**P4HB, Protein disulfide-isomerase, Canis lupus**

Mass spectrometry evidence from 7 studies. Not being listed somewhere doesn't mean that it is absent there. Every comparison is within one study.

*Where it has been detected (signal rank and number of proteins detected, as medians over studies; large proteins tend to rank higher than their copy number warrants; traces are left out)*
• endothelial colony-forming cells — rank 69 of 7200 (1 study)
• MDCK cells (Canis lupus familiaris with Influenza A virus) — rank 32 of 1300 (1 study)
• SI-6 cells (Canis lupus familiaris with Influenza A virus) — rank 40 of 1300 (1 study)
• bone — rank 58 of 110 (1 study)
• mammary tumor — rank 380 of 2000 (1 study)

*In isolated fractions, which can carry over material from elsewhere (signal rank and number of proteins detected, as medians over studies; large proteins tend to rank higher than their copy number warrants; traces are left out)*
• jejunum, mucus — rank 22 of 3500 (1 study)
• duodenum, mucus — rank 26 of 3300 (1 study)
• ileum, mucus — rank 62 of 3100 (1 study)
• adipose-derived mesenchymal stem cells, culture medium — rank 51 of 580 (2 studies, 49 to 53)
• distal colon, mucus — rank 150 of 3600 (1 study)
• proximal colon, mucus — rank 140 of 3200 (1 study)
• cecum, mucus — rank 140 of 2700 (1 study)